== ZMO0930, DUF2570 domain-containing protein in Zymomonas mobilis ==

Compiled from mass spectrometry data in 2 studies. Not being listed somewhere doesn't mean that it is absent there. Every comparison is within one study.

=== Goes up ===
- sucrose-adapted growth vs glucose growth — cell pellets of Zymomonas mobilis ZM4 expressing Caulobacter crescentus glycosyl hydrolase GH3 — 16x (n=3)
- sucrose-adapted growth vs glucose growth — extracellular fraction (culture supernatant) of Zymomonas mobilis ZM4 expressing Caulobacter crescentus glycosyl hydrolase GH3 — 14x (n=3)
- 50% hydrolysate vs minimal medium — Zymomonas mobilis ZM4 cultures grown anaerobically — 3.3x (n=3)